Whole-blood metabolite changes in healthy young women after exhaustive cycle exercise (dried blood spots, HILIC panel)

Healthy women aged 18 to 35 performed an incremental cycle ergometer test, with the load rising every minute until volitional exhaustion. Dried blood spots were collected by volumetric microsampling at rest and again one minute after exhaustion, so each woman provides her own baseline. Polar metabolites were quantified by targeted hydrophilic-interaction LC-MS with isotope-labelled standards.

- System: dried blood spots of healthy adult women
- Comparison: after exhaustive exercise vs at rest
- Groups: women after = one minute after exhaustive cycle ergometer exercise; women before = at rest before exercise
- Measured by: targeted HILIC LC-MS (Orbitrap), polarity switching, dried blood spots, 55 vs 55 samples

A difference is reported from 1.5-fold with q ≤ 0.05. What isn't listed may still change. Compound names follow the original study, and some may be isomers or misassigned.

Of 81 compounds tested, 4 were higher and 1 lower in “women after” than in “women before”.

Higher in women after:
Lactic acid: 9.4×; Pyruvic acid: 3.1×; Xanthine: 2.5×; Hypoxanthine: 1.9×.

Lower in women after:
UMP: 1.7×.

Lactate shows the largest rise, with pyruvate also up, consistent with the heavy reliance on anaerobic glycolysis at exhaustion. Xanthine and hypoxanthine also increase; both are products of purine breakdown that follows rapid ATP turnover in working muscle.